## Sus scrofa XP_020931579.1 (nucleolar protein 58 isoform X1)

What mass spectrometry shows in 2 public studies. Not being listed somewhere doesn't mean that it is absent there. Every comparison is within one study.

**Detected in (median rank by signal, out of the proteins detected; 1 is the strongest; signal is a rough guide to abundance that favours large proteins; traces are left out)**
muscle satellite cells: no. 1000 of 2700 (1 study)
skeletal muscle (upper arm): no. 1000 of 1600 (1 study)
skeletal muscle (thigh): no. 1200 of 1700 (1 study)